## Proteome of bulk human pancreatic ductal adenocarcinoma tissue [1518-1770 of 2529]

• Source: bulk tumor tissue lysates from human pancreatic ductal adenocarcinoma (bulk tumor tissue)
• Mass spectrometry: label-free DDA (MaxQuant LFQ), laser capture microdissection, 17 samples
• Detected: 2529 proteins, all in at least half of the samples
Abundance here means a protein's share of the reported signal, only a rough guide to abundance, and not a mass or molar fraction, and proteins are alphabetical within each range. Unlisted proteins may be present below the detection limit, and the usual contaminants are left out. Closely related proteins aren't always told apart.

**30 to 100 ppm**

| Gene | Accession | Description |
| --- | --- | --- |
| ABI1 | Q8IZP0 | Abl interactor 1 |
| ABI3BP | Q7Z7G0 | Target of Nesh-SH3 |
| ACOT1/ACOT2 | Q86TX2 | Acyl-coenzyme A thioesterase 1 |
| ACOX1 | Q15067 | Peroxisomal acyl-coenzyme A oxidase 1 |
| ADAR | P55265 | Double-stranded RNA-specific adenosine deaminase |
| ADH1C | P00326 | Alcohol dehydrogenase 1C |
| ADSS2/ADSS1 | P30520 | Adenylosuccinate synthetase isozyme 2 |
| AK4 | P27144 | Adenylate kinase 4, mitochondrial |
| ALAD | P13716 | Delta-aminolevulinic acid dehydratase |
| ALDH1L2 | Q3SY69 | Mitochondrial 10-formyltetrahydrofolate dehydrogenase |
| ALDH6A1 | Q02252 | Methylmalonate-semialdehyde/malonate-semialdehyde dehydrogenase [acylating], mitochondrial |
| ANPEP | P15144 | Aminopeptidase N |
| ARFIP1 | P53367 | Arfaptin-1 |
| ARL3 | P36405 | ADP-ribosylation factor-like protein 3 |
| ARPC1A | Q92747 | Actin-related protein 2/3 complex subunit 1A |
| ARRB1 | P49407 | Beta-arrestin-1 |
| ATP1B3 | P54709 | Sodium/potassium-transporting ATPase subunit beta-3 |
| ATP6V0A1 | Q93050 | V-type proton ATPase 116 kDa subunit a 1 |
| ATP6V1E1/ATP6V1E2 | P36543 | V-type proton ATPase subunit E 1 |
| BCLAF1 | Q9NYF8 | Bcl-2-associated transcription factor 1 |
| BST1 | Q10588 | ADP-ribosyl cyclase/cyclic ADP-ribose hydrolase 2 |
| BUB3 | O43684 | Mitotic checkpoint protein BUB3 |
| CASK | O14936 | Peripheral plasma membrane protein CASK |
| CCDC80 | Q76M96 | Coiled-coil domain-containing protein 80 |
| CD47 | Q08722 | Leukocyte surface antigen CD47 |
| CD74 | P04233 | HLA class II histocompatibility antigen gamma chain |
| CDC42BPB | Q9Y5S2 | Serine/threonine-protein kinase MRCK beta |
| CDK5RAP3 | Q96JB5 | CDK5 regulatory subunit-associated protein 3 |
| CMAS | Q8NFW8 | N-acylneuraminate cytidylyltransferase |
| CRK | P46108 | Adapter molecule crk |
| CRKL | P46109 | Crk-like protein |
| CRYAB | P02511 | Alpha-crystallin B chain |
| DDX21 | Q9NR30 | Nucleolar RNA helicase 2 |
| DLAT | P10515 | Dihydrolipoyllysine-residue acetyltransferase component of pyruvate dehydrogenase complex, mitochondrial |
| EIF2S2 | P20042 | Eukaryotic translation initiation factor 2 subunit 2 |
| EIF4E/EIF4E1B | P06730 | Eukaryotic translation initiation factor 4E |
| EIF4G2 | P78344 | Eukaryotic translation initiation factor 4 gamma 2 |
| EPB41L1 | Q9H4G0 | Band 4.1-like protein 1 |
| F12 | P00748 | Coagulation factor XII |
| FABP3 | P05413 | Fatty acid-binding protein, heart |
| FUCA1 | P04066 | Tissue alpha-L-fucosidase |
| GATD3 | P0DPI2 | Glutamine amidotransferase-like class 1 domain-containing protein 3, mitochondrial |
| GBP2 | P32456 | Guanylate-binding protein 2 |
| GLS | O94925 | Glutaminase kidney isoform, mitochondrial |
| GMFG | O60234 | Glia maturation factor gamma |
| GMPPA | Q96IJ6 | Mannose-1-phosphate guanylyltransferase regulatory subunit alpha |
| GMPR2/GMPR | Q9P2T1 | GMP reductase 2 |
| GMPS | P49915 | GMP synthase [glutamine-hydrolyzing] |
| GNA13 | Q14344 | Guanine nucleotide-binding protein subunit alpha-13 |
| GOLGB1 | Q14789 | Golgin subfamily B member 1 |
| GPX2 | P18283 | Glutathione peroxidase 2 |
| GPX4 | P36969 | Phospholipid hydroperoxide glutathione peroxidase GPX4 |
| GRIPAP1 | Q4V328 | GRIP1-associated protein 1 |
| GSTT1 | P30711 | Glutathione S-transferase theta-1 |
| H1-10 | Q92522 | Histone H1.10 |
| HBG1/HBE1 | P69891 | Hemoglobin subunit gamma-1 |
| HCFC1 | P51610 | Host cell factor 1 |
| HK2 | P52789 | Hexokinase-2 |
| HLA-DPA1 | P20036 | HLA class II histocompatibility antigen, DP alpha 1 chain |
| ICAM1 | P05362 | Intercellular adhesion molecule 1 |
| IMPA1 | P29218 | Inositol monophosphatase 1 |
| IQGAP2 | Q13576 | Ras GTPase-activating-like protein IQGAP2 |
| ITGA3 | P26006 | Integrin alpha-3 |
| ITGB5 | P18084 | Integrin beta-5 |
| JPT2 | Q9H910 | Jupiter microtubule associated homolog 2 |
| LETM1 | O95202 | Mitochondrial proton/calcium exchanger protein |
| LIN7C/LIN7A/LIN7B | Q9NUP9 | Protein lin-7 homolog C |
| LYPLA1 | O75608 | Acyl-protein thioesterase 1 |
| MESD | Q14696 | LRP chaperone MESD |
| METAP1 | P53582 | Methionine aminopeptidase 1 |
| MYO18A | Q92614 | Unconventional myosin-XVIIIa |
| NDUFA4 | O00483 | Cytochrome c oxidase subunit NDUFA4 |
| NDUFA5 | Q16718 | NADH dehydrogenase [ubiquinone] 1 alpha subcomplex subunit 5 |
| NDUFA9 | Q16795 | NADH dehydrogenase [ubiquinone] 1 alpha subcomplex subunit 9, mitochondrial |
| NDUFB4 | O95168 | NADH dehydrogenase [ubiquinone] 1 beta subcomplex subunit 4 |
| NDUFB9 | Q9Y6M9 | NADH dehydrogenase [ubiquinone] 1 beta subcomplex subunit 9 |
| NIBAN1 | Q9BZQ8 | Protein Niban 1 |
| NIT1 | Q86X76 | Deaminated glutathione amidase |
| NPC2 | P61916 | NPC intracellular cholesterol transporter 2 |
| NUDT5 | Q9UKK9 | ADP-sugar pyrophosphatase |
| NUP62 | P37198 | Nuclear pore glycoprotein p62 |
| NUP93 | Q8N1F7 | Nuclear pore complex protein Nup93 |
| OAS3 | Q9Y6K5 | 2'-5'-oligoadenylate synthase 3 |
| OSTF1 | Q92882 | Osteoclast-stimulating factor 1 |
| P4HA2 | O15460 | Prolyl 4-hydroxylase subunit alpha-2 |
| PAWR | Q96IZ0 | PRKC apoptosis WT1 regulator protein |
| PBDC1 | Q9BVG4 | Protein PBDC1 |
| PCCA | P05165 | Propionyl-CoA carboxylase alpha chain, mitochondrial |
| PCSK1N | Q9UHG2 | ProSAAS |
| PCYT2 | Q99447 | Ethanolamine-phosphate cytidylyltransferase |
| PDGFRB | P09619 | Platelet-derived growth factor receptor beta |
| PFDN2 | Q9UHV9 | Prefoldin subunit 2 |
| PFDN6 | O15212 | Prefoldin subunit 6 |
| PGM3 | O95394 | Phosphoacetylglucosamine mutase |
| PLXNB2 | O15031 | Plexin-B2 |
| PON1 | P27169 | Serum paraoxonase/arylesterase 1 |
| PPIL1 | Q9Y3C6 | Peptidyl-prolyl cis-trans isomerase-like 1 |
| PPM1G | O15355 | Protein phosphatase 1G |
| PPP2R2A/PPP2R2C/PPP2R2B | P63151 | Serine/threonine-protein phosphatase 2A 55 kDa regulatory subunit B alpha isoform |
| PRPS2 | P11908 | Ribose-phosphate pyrophosphokinase 2 |
| PSMD7 | P51665 | 26S proteasome non-ATPase regulatory subunit 7 |
| PSMD9 | O00233 | 26S proteasome non-ATPase regulatory subunit 9 |
| PSPC1 | Q8WXF1 | Paraspeckle component 1 |
| PTBP3 | O95758 | Polypyrimidine tract-binding protein 3 |
| PTPA | Q15257 | Serine/threonine-protein phosphatase 2A activator |
| PTPN1 | P18031 | Tyrosine-protein phosphatase non-receptor type 1 |
| QDPR | P09417 | Dihydropteridine reductase |
| RAB1A/RAB15 | P62820 | Ras-related protein Rab-1A |
| RAB27A | P51159 | Ras-related protein Rab-27A |
| RANGAP1 | P46060 | Ran GTPase-activating protein 1 |
| RBM39/RBM23 | Q14498 | RNA-binding protein 39 |
| RCC1 | P18754 | Regulator of chromosome condensation |
| RNASET2 | O00584 | Ribonuclease T2 |
| RO60 | P10155 | RNA-binding protein RO60 |
| RPL29 | P47914 | Large ribosomal subunit protein eL29 |
| RPL38 | P63173 | Large ribosomal subunit protein eL38 |
| RPS24 | P62847 | Small ribosomal subunit protein eS24 |
| RPS29 | P62273 | Small ribosomal subunit protein uS14 |
| RPS6KA3/RPS6KA6/MASTL/… | P51812 | Ribosomal protein S6 kinase alpha-3 |
| RRAS | P10301 | Ras-related protein R-Ras |
| RUFY1/RUFY2 | Q96T51 | RUN and FYVE domain-containing protein 1 |
| SCCPDH | Q8NBX0 | Saccharopine dehydrogenase-like oxidoreductase |
| SDCBP | O00560 | Syntenin-1 |
| SFRP4 | Q6FHJ7 | Secreted frizzled-related protein 4 |
| SH3GLB1 | Q9Y371 | Endophilin-B1 |
| SLC25A12 | O75746 | Electrogenic aspartate/glutamate antiporter SLC25A12, mitochondrial |
| SLK | Q9H2G2 | STE20-like serine/threonine-protein kinase |
| SMARCC2 | Q8TAQ2 | SWI/SNF complex subunit SMARCC2 |
| SMC3 | Q9UQE7 | Structural maintenance of chromosomes protein 3 |
| SMS | P52788 | Spermine synthase |
| SNRPC | P09234 | U1 small nuclear ribonucleoprotein C |
| SNX5 | Q9Y5X3 | Sorting nexin-5 |
| SNX9 | Q9Y5X1 | Sorting nexin-9 |
| SPAG9/MAPK8IP3 | O60271 | C-Jun-amino-terminal kinase-interacting protein 4 |
| SPATS2L | Q9NUQ6 | SPATS2-like protein |
| SPTLC1 | O15269 | Serine palmitoyltransferase 1 |
| STAT2 | P52630 | Signal transducer and activator of transcription 2 |
| STIM1 | Q13586 | Stromal interaction molecule 1 |
| STX12 | Q86Y82 | Syntaxin-12 |
| SUN2 | Q9UH99 | SUN domain-containing protein 2 |
| TAX1BP3 | O14907 | Tax1-binding protein 3 |
| TECR | Q9NZ01 | Very-long-chain enoyl-CoA reductase |
| TIMM9 | Q9Y5J7 | Mitochondrial import inner membrane translocase subunit Tim9 |
| TLN2 | Q9Y4G6 | Talin-2 |
| TMEM33 | P57088 | Transmembrane protein 33 |
| TNS3 | Q68CZ2 | Tensin-3 |
| TOM1 | O60784 | Target of Myb1 membrane trafficking protein |
| TPP2 | P29144 | Tripeptidyl-peptidase 2 |
| UBAP2L | Q14157 | Ubiquitin-associated protein 2-like |
| UBE2V1 | Q13404 | Ubiquitin-conjugating enzyme E2 variant 1 |
| UQCRB | P14927 | Cytochrome b-c1 complex subunit 7 |
| UQCRFS1/UQCRFS1P1 | P47985 | Cytochrome b-c1 complex subunit Rieske, mitochondrial |
| VPS13C | Q709C8 | Intermembrane lipid transfer protein VPS13C |
| VWA5A | O00534 | von Willebrand factor A domain-containing protein 5A |
| XPO7 | Q9UIA9 | Exportin-7 |
| ZMPSTE24 | O75844 | CAAX prenyl protease 1 homolog |

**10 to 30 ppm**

| Gene | Accession | Description |
| --- | --- | --- |
| ACAA1 | P09110 | 3-ketoacyl-CoA thiolase, peroxisomal |
| ADAM10 | O14672 | Disintegrin and metalloproteinase domain-containing protein 10 |
| AGFG1 | P52594 | Arf-GAP domain and FG repeat-containing protein 1 |
| ALCAM | Q13740 | CD166 antigen |
| ALDH16A1 | Q8IZ83 | Aldehyde dehydrogenase family 16 member A1 |
| AP2S1 | P53680 | AP-2 complex subunit sigma |
| ARF6 | P62330 | ADP-ribosylation factor 6 |
| ATP13A1 | Q9HD20 | Endoplasmic reticulum transmembrane helix translocase |
| BAG3 | O95817 | BAG family molecular chaperone regulator 3 |
| CARHSP1 | Q9Y2V2 | Calcium-regulated heat-stable protein 1 |
| CASP1/CARD16 | P29466 | Caspase-1 |
| CCDC124 | Q96CT7 | Coiled-coil domain-containing protein 124 |
| CDA | P32320 | Cytidine deaminase |
| CMBL | Q96DG6 | Carboxymethylenebutenolidase homolog |
| CPOX | P36551 | Oxygen-dependent coproporphyrinogen-III oxidase, mitochondrial |
| CPSF6 | Q16630 | Cleavage and polyadenylation specificity factor subunit 6 |
| CPT1A | P50416 | Carnitine O-palmitoyltransferase 1, liver isoform |
| CRYL1 | Q9Y2S2 | Lambda-crystallin homolog |
| DCPS | Q96C86 | m7GpppX diphosphatase |
| EEF1E1 | O43324 | Eukaryotic translation elongation factor 1 epsilon-1 |
| EIF2AK2 | P19525 | Interferon-induced, double-stranded RNA-activated protein kinase |
| EPB41L3 | Q9Y2J2 | Band 4.1-like protein 3 |
| EPS8L2 | Q9H6S3 | Epidermal growth factor receptor kinase substrate 8-like protein 2 |
| FCER1G | P30273 | High affinity immunoglobulin epsilon receptor subunit gamma |
| FKBP9/FKBP9P1 | O95302 | Peptidyl-prolyl cis-trans isomerase FKBP9 |
| GALK1 | P51570 | Galactokinase |
| GNA11 | P29992 | Guanine nucleotide-binding protein subunit alpha-11 |
| GNAI3/GNAT1/GNAT2/… | P08754 | Guanine nucleotide-binding protein G(i) subunit alpha-3 |
| GNG12 | Q9UBI6 | Guanine nucleotide-binding protein G(I)/G(S)/G(O) subunit gamma-12 |
| HK3 | P52790 | Hexokinase-3 |
| HM13 | Q8TCT9 | Signal peptide peptidase |
| IDH3B | O43837 | Isocitrate dehydrogenase [NAD] subunit beta, mitochondrial |
| IFIT3 | O14879 | Interferon-induced protein with tetratricopeptide repeats 3 |
| IGKV4-1 | P06312 | Immunoglobulin kappa variable 4-1 |
| IL4I1 | Q96RQ9 | L-amino-acid oxidase |
| KANK2/KANK1 | Q63ZY3 | KN motif and ankyrin repeat domain-containing protein 2 |
| KIF13B | Q9NQT8 | Kinesin-like protein KIF13B |
| KRAS | P01116 | GTPase KRas |
| LAMTOR5 | O43504 | Ragulator complex protein LAMTOR5 |
| LOX | P28300 | Protein-lysine 6-oxidase |
| LPCAT2 | Q7L5N7 | Lysophosphatidylcholine acyltransferase 2 |
| MAGOHB | Q96A72 | Protein mago nashi homolog 2 |
| MAN2B1 | O00754 | Lysosomal alpha-mannosidase |
| MTA2 | O94776 | Metastasis-associated protein MTA2 |
| MXRA7 | P84157 | Matrix-remodeling-associated protein 7 |
| NAA15 | Q9BXJ9 | N-alpha-acetyltransferase 15, NatA auxiliary subunit |
| NAPG | Q99747 | Gamma-soluble NSF attachment protein |
| NAXE | Q8NCW5 | NAD(P)H-hydrate epimerase |
| NDUFA10 | O95299 | NADH dehydrogenase [ubiquinone] 1 alpha subcomplex subunit 10, mitochondrial |
| NDUFB8 | O95169 | NADH dehydrogenase [ubiquinone] 1 beta subcomplex subunit 8, mitochondrial |
| NME3 | Q13232 | Nucleoside diphosphate kinase 3 |
| OAT | P04181 | Ornithine aminotransferase, mitochondrial |
| OSBP/OSBP2 | P22059 | Oxysterol-binding protein 1 |
| P3H1 | Q32P28 | Prolyl 3-hydroxylase 1 |
| PCYT1A/PCYT1B | P49585 | Choline-phosphate cytidylyltransferase A |
| PDCD10 | Q9BUL8 | Programmed cell death protein 10 |
| PON2 | Q15165 | Serum paraoxonase/arylesterase 2 |
| PPIF | P30405 | Peptidyl-prolyl cis-trans isomerase F, mitochondrial |
| PPP6C | O00743 | Serine/threonine-protein phosphatase 6 catalytic subunit |
| PRMT5 | O14744 | Protein arginine N-methyltransferase 5 |
| PSMB5 | P28074 | Proteasome subunit beta type-5 |
| PURB/PURG | Q96QR8 | Transcriptional regulator protein Pur-beta |
| PXDN | Q92626 | Peroxidasin homolog |
| PYCR1 | P32322 | Pyrroline-5-carboxylate reductase 1, mitochondrial |
| RAB8A | P61006 | Ras-related protein Rab-8A |
| RALA | P11233 | Ras-related protein Ral-A |
| RBBP7 | Q16576 | Histone-binding protein RBBP7 |
| RBM25 | P49756 | RNA-binding protein 25 |
| RNASE2 | P10153 | Non-secretory ribonuclease |
| RPA2 | P15927 | Replication protein A 32 kDa subunit |
| RPL19 | P84098 | Large ribosomal subunit protein eL19 |
| RPL27A | P46776 | Large ribosomal subunit protein uL15 |
| SAE1 | Q9UBE0 | SUMO-activating enzyme subunit 1 |
| SDF2L1 | Q9HCN8 | Stromal cell-derived factor 2-like protein 1 |
| SEPTIN10 | Q9P0V9 | Septin-10 |
| SERPINA4 | P29622 | Kallistatin |
| SERPINF2 | P08697 | Alpha-2-antiplasmin |
| SH3GL1/SH3GL2 | Q99961 | Endophilin-A2 |
| SNRPA1 | P09661 | U2 small nuclear ribonucleoprotein A' |
| SNRPD1 | P62314 | Small nuclear ribonucleoprotein Sm D1 |
| SNTB2 | Q13425 | Beta-2-syntrophin |
| SNX12 | Q9UMY4 | Sorting nexin-12 |
| SRM | P19623 | Spermidine synthase |
| SRP54 | P61011 | Signal recognition particle subunit SRP54 |
| SUMF2 | Q8NBJ7 | Inactive C-alpha-formylglycine-generating enzyme 2 |
| SURF4 | O15260 | Surfeit locus protein 4 |
| SWAP70 | Q9UH65 | Switch-associated protein 70 |
| SYK/ANKK1 | P43405 | Tyrosine-protein kinase SYK |
| SYNPO2 | Q9UMS6 | Synaptopodin-2 |
| TBCB | Q99426 | Tubulin-folding cofactor B |
| TCIRG1 | Q13488 | V-type proton ATPase 116 kDa subunit a 3 |
| THSD4 | Q6ZMP0 | Thrombospondin type-1 domain-containing protein 4 |
| TJP2 | Q9UDY2 | Tight junction protein 2 |
| TMEM165 | Q9HC07 | Putative divalent cation/proton antiporter TMEM165 |
| UBR4 | Q5T4S7 | E3 ubiquitin-protein ligase UBR4 |
| UFL1 | O94874 | E3 UFM1-protein ligase 1 |
| XRN2 | Q9H0D6 | 5'-3' exoribonuclease 2 |